Caenorhabditis elegans C01F1.3 dTDP-D-glucose 4,6-dehydratase [Q17556]

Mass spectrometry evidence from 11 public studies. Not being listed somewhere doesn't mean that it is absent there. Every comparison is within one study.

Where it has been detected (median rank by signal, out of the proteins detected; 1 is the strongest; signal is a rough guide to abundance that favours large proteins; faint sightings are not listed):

larva [rank 480 of 3300 (1 study)]
dauer larva [rank 720 of 3100 (1 study)]
young adult [rank 1300 of 5200 (2 studies, 1100 to 1600)]
whole organism [rank 1500 of 4100 (2 studies)]
whole body [rank 2000 of 4900 (4 studies, 1000 to 2100)]

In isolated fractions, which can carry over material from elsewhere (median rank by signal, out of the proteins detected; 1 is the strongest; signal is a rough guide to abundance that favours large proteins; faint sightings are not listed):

whole-animal lysate, insoluble fraction [rank 570 of 2700 (1 study)]
whole-animal lysate, soluble fraction [rank 1100 of 4000 (1 study)]

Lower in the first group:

UV-B (60 mJ/cm2, 6 h) vs mock treatment, in whole L1 larvae of Caenorhabditis elegans (wild type N2): 2.5-fold (n=5)
UV-B (60 mJ/cm2, 6 h) vs mock treatment, in whole L1 larvae of Caenorhabditis elegans lin-52(n771) mutants: 2.7-fold (n=5)
cisplatin (300 ug/ml, 6 h) vs untreated, in sek-1 mutants, in 1-day-old adult Caenorhabditis elegans sek-1 mutant worms: 1.3-fold (n=4)